# CgPICR_009798, Leukocyte elastase inhibitor A in Cricetulus griseus

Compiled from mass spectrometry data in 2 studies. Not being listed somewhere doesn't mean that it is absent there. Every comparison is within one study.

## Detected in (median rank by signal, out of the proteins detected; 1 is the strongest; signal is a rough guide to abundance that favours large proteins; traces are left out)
CHO cells	rank 270 of 1100 (1 study)
V79 cells	rank 730 of 2200 (1 study)

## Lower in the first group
CHO DP-12 cells in fed-batch suspension culture, day 8; concentrated feed (hyperosmolality) vs control medium addition, day 8: 1.9x (n=4)